Title: Mus musculus Umps, Uridine 5'-monophosphate synthase (entries 1 to 186 of 372)

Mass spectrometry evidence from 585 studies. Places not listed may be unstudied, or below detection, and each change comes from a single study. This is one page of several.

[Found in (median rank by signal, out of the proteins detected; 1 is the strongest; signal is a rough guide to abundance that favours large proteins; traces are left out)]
blood progenitor cells  rank 350 of 8300 (1 study)
Ba/F3 cells  rank 300 of 4900 (3 studies)
LM3 cells  rank 350 of 5800 (1 study)
activated CD4+ T cells  rank 320 of 4600 (2 studies, 230 to 400)
E0771 cells  rank 380 of 6000 (1 study)
gastruloids  rank 350 of 5000 (1 study)
bone marrow inflammatory monocytes  rank 420 of 6700 (1 study)
anterior presomitic mesoderm  rank 450 of 7500 (1 study)
somites  rank 450 of 7500 (1 study)
spermatocytes  rank 440 of 7000 (1 study)
AML cells  rank 400 of 5600 (1 study)
head  rank 400 of 5800 (1 study)
Hoxb8 progenitor cells  rank 370 of 4800 (1 study)
hematopoietic progenitor cells  rank 440 of 6600 (1 study)
retinal progenitor cells  rank 380 of 4700 (1 study)
CLU177 cells  rank 360 of 4100 (1 study)
lymph node T cells  rank 480 of 7000 (1 study)
posterior presomitic mesoderm  rank 490 of 7400 (1 study)
pancreatic epithelial cells  rank 430 of 5400 (1 study)
preCFU-E bone marrow progenitors  rank 410 of 4400 (1 study)
activated splenocytes  rank 450 of 5000 (1 study)
embryonic stem cells  rank 450 of 4900 (26 studies, middle half 390 to 740)
spermatogonia  rank 530 of 5900 (2 studies, 470 to 590)
induced regulatory T cells  rank 450 of 3800 (1 study)
T-cell blasts  rank 480 of 4100 (1 study)
cytotoxic T cells  rank 610 of 6600 (5 studies, 510 to 660)
MPC3 cells  rank 380 of 2500 (1 study)
preMegE bone marrow progenitors  rank 500 of 4200 (1 study)
NIH-3T3 cells  rank 520 of 4600 (8 studies, middle half 400 to 790)
LLC cells  rank 590 of 5500 (1 study)
neocortex  rank 580 of 5100 (1 study)
bone marrow pro/pre-B cells  rank 520 of 4200 (1 study)
ML-1 cells  rank 680 of 7000 (1 study)
N9 microglia  rank 650 of 6300 (1 study)
Th17 cells  rank 560 of 4600 (2 studies, 500 to 620)
leukemia stem cells  rank 660 of 6100 (2 studies, 520 to 790)
activated B cells  rank 760 of 7800 (2 studies, 560 to 960)
Hoxb8-FL cells  rank 450 of 2600 (1 study)
ovary  rank 740 of 6900 (2 studies, 590 to 880)
Pfa1 embryonic fibroblasts  rank 390 of 1900 (1 study)
Th2 cells  rank 770 of 7200 (2 studies, 650 to 880)
MH22a cells  rank 730 of 6300 (1 study)
mIMCD-3 cells  rank 650 of 5100 (2 studies, 630 to 680)
activated T cells  rank 450 of 2300 (1 study)
fibroblasts  rank 760 of 6400 (2 studies, 300 to 1200)
CGR8 cells  rank 750 of 6000 (1 study)
lung adenocarcinoma cells  rank 720 of 5500 (1 study)
muscle satellite cells  rank 510 of 2700 (1 study)
iKras PDAC cells  rank 700 of 5100 (1 study)
CD8+ T cells  rank 800 of 6500 (15 studies, middle half 440 to 1000)
T cells  rank 710 of 5100 (4 studies, 560 to 900)
Pfa1 cells  rank 650 of 4100 (1 study)
B16-F10 cells  rank 890 of 7400 (1 study)
CD4+ T cells  rank 850 of 6600 (8 studies, middle half 620 to 1100)
thymus  rank 940 of 7800 (3 studies, 560 to 1400)
pluripotent stem cells  rank 920 of 7000 (1 study)
MEF cells  rank 800 of 5100 (1 study)
IMG microglial cells  rank 990 of 7700 (2 studies, 980 to 990)
granulosa cells  rank 650 of 3200 (1 study)
embryo head  rank 1000 of 7400 (1 study)
embryonic fibroblasts  rank 840 of 5300 (24 studies, middle half 590 to 1100)
small cell lung cancer cells  rank 910 of 5700 (1 study)
pancreatic cancer organoids  rank 860 of 5100 (1 study)
RAW264.7 cells (Mus musculus with Streptococcus suis)  rank 640 of 2800 (1 study)
immortalized bone marrow-derived macrophages  rank 840 of 4800 (4 studies, 480 to 2100)
C2C12 cells  rank 950 of 6100 (2 studies, 880 to 1000)
preosteoclasts  rank 910 of 5600 (1 study)
kidney medullary cells  rank 800 of 4200 (1 study)
lung tumor-derived cells  rank 530 of 1800 (1 study)
Y1 cells  rank 730 of 3400 (1 study)
bone marrow monocytes  rank 810 of 4100 (1 study)
pre-B cells  rank 700 of 3000 (2 studies, 660 to 740)
spleen T cells  rank 740 of 3300 (1 study)
marginal zone B cells  rank 910 of 4900 (1 study)
splenic marginal zone B cells  rank 910 of 4900 (1 study)
NSC-34 cells  rank 1000 of 6300 (1 study)
Hoxb8-derived neutrophils  rank 830 of 3900 (1 study)
Hepa 1-6 cells  rank 1100 of 6100 (2 studies, 680 to 1500)
BV-2 cells  rank 1100 of 6000 (5 studies, 560 to 1400)
skin fibroblasts  rank 1000 of 5400 (1 study)
spinal cord neural stem cells  rank 1000 of 5400 (1 study)
BMA3.1A7 cells  rank 1000 of 5500 (1 study)
splenic red pulp macrophages  rank 1100 of 6400 (1 study)
immortalized macrophages  rank 830 of 3400 (2 studies, 470 to 1200)
tenocytes  rank 1100 of 6200 (1 study)
cortical projection neurons  rank 540 of 1400 (1 study)
CT26 cells  rank 660 of 2100 (1 study)
stomach  rank 1300 of 7700 (3 studies, 1000 to 2300)
bone marrow  rank 960 of 4400 (4 studies, 500 to 1600)
B cells  rank 1100 of 6000 (3 studies, 710 to 1600)
neural stem cells  rank 870 of 3600 (4 studies, 480 to 1100)
spleen B cells  rank 1100 of 5900 (2 studies)
large intestine  rank 1300 of 7300 (1 study)
spinal cord macrophages  rank 1400 of 8400 (1 study)
natural killer cells  rank 1000 of 4600 (2 studies, 960 to 1100)
gastric epithelial cells  rank 1000 of 4400 (1 study)
pancreatic cancer cells  rank 1300 of 7100 (1 study)
GT1-7 cells  rank 940 of 3700 (1 study)
neural progenitor cells  rank 750 of 2400 (3 studies, 260 to 1000)
RAW264.7 cells  rank 1100 of 5300 (3 studies, 850 to 1300)
neuroblastoma tumor  rank 1400 of 8200 (2 studies, 680 to 2200)
J774A.1 cells  rank 1200 of 5900 (1 study)
bone marrow neutrophils  rank 1000 of 4000 (3 studies, 820 to 2300)
embryo  rank 1200 of 5400 (2 studies, 380 to 1900)
lung tumor  rank 1100 of 5000 (2 studies, 900 to 1400)
pancreas  rank 1400 of 7000 (3 studies, 1200 to 1600)
AML12 cells  rank 1100 of 4100 (3 studies, 960 to 1200)
NCU10K cells  rank 990 of 3600 (1 study)
embryonic cerebral cortex  rank 1300 of 6200 (2 studies, 1100 to 1500)
γδT17 cells  rank 1300 of 6100 (1 study)
spleen  rank 1400 of 6300 (12 studies, middle half 930 to 1500)
naive CD4+ T cells  rank 1100 of 3800 (3 studies, 500 to 1300)
MutuDC cells  rank 1400 of 6400 (1 study)
bEnd.3 cells  rank 1300 of 5300 (2 studies, 1200 to 1300)
forearm bone  rank 1400 of 6400 (1 study)
intestinal organoids  rank 1200 of 4600 (3 studies, 830 to 1400)
cortical neurons (Mus musculus with West Nile virus)  rank 1200 of 4800 (1 study)
fetal liver HSPCs  rank 1100 of 3800 (1 study)
gonadal adipose tissue  rank 1400 of 6400 (1 study)
cultured microglia  rank 1500 of 7000 (1 study)
naive CD8+ T cells  rank 1200 of 4700 (2 studies, 1100 to 1300)
Neuro-2a cells  rank 1300 of 5200 (4 studies, 500 to 2000)
colon (Mus musculus with Citrobacter rodentium)  rank 1300 of 4700 (1 study)
podocytes  rank 1600 of 7400 (1 study)
B16 cells  rank 1400 of 5600 (1 study)
tail tendon  rank 910 of 2300 (1 study)
lens fiber cells  rank 910 of 2300 (1 study)
reprogrammed hepatocytes  rank 1200 of 3800 (1 study)
blastocyst  rank 1200 of 4300 (4 studies, 940 to 2200)
hematopoietic stem cells  rank 750 of 1500 (3 studies, 740 to 1000)
bone marrow stromal cells  rank 540 of 800 (1 study)
pancreatic islets  rank 1500 of 5900 (5 studies, 1200 to 2000)
mammary tumor cells  rank 1000 of 2800 (2 studies, 650 to 1400)
midbrain  rank 1400 of 5100 (1 study)
distal colon  rank 1500 of 6000 (1 study)
hepatoma cells  rank 1900 of 8600 (1 study)
femur  rank 1600 of 6200 (1 study)
C2C12 myoblasts  rank 830 of 1700 (1 study)
lens  rank 1100 of 3100 (2 studies, 1100 to 1200)
lung fibroblasts  rank 1700 of 7100 (1 study)
cortical astrocytes  rank 1700 of 6500 (1 study)
jejunum  rank 1700 of 6700 (2 studies, 1700 to 1800)
pelvis  rank 1600 of 6100 (1 study)
pericytes  rank 1500 of 5000 (1 study)
osteoclasts  rank 1200 of 3400 (1 study)
calvaria  rank 1400 of 4600 (1 study)
microglia  rank 1700 of 6000 (9 studies, middle half 1400 to 2400)
round spermatids  rank 1700 of 6100 (2 studies, 1500 to 1900)
RIL-175 cells  rank 950 of 1900 (1 study)
kidney tubules  rank 1700 of 6100 (2 studies)
liver  rank 1600 of 5000 (80 studies, middle half 1200 to 1900)
proximal colon  rank 1700 of 5900 (1 study)
spinal cord stem cell cultures  rank 1500 of 4900 (1 study)
MIN6 cells  rank 1700 of 5600 (2 studies, 1000 to 2300)
primary myoblasts  rank 1600 of 5000 (2 studies, 1200 to 1900)
mini-oocytes  rank 1700 of 6000 (1 study)
cardiac outflow tract  rank 1800 of 6200 (1 study)
bone marrow-derived macrophages  rank 1700 of 5600 (10 studies, middle half 1400 to 2300)
lung neutrophils  rank 1500 of 4200 (1 study)
LSK hematopoietic stem and progenitor cells  rank 900 of 1500 (1 study)
KPK cells  rank 1400 of 3700 (1 study)
ileum  rank 1800 of 6100 (1 study)
muscle stem cells  rank 1800 of 5900 (2 studies, 1300 to 2300)
subcutaneous adipose tissue  rank 1900 of 6200 (2 studies, 1300 to 2400)
full-grown oocytes  rank 1500 of 3800 (2 studies)
lineage-negative bone marrow cells  rank 1600 of 4000 (1 study)
testis  rank 1900 of 5900 (7 studies, 900 to 2700)
glomerulus  rank 1800 of 5100 (2 studies, 1600 to 1900)
small intestine  rank 1900 of 6000 (2 studies, 1700 to 2200)
oocytes  rank 1500 of 3600 (4 studies, 540 to 2100)
blood myeloid cells  rank 1900 of 6000 (1 study)
kidney  rank 1900 of 5500 (22 studies, middle half 1600 to 2300)
liver sinusoidal endothelial cells  rank 2100 of 6500 (1 study)
visceral adipose tissue  rank 2400 of 8700 (1 study)
primary neurons  rank 2500 of 9200 (1 study)
cortical neurons  rank 2000 of 5800 (6 studies, 1200 to 3700)
reticulocytes  rank 1200 of 2000 (1 study)
intestine  rank 2400 of 7600 (3 studies, 2100 to 3300)
hepatocytes  rank 2200 of 6600 (3 studies, 1400 to 3800)
cardiac endothelial cells  rank 1300 of 2100 (1 study)
alveolar macrophages  rank 1700 of 4000 (1 study)
muscle  rank 1600 of 3500 (1 study)
cortical cultures (Mus musculus with Human alphaherpesvirus 1)  rank 1800 of 4100 (1 study)
cortex  rank 2300 of 6700 (1 study)
dorsal root ganglion macrophages  rank 1200 of 1900 (1 study)
sciatic nerve  rank 2300 of 6400 (5 studies, 1900 to 3000)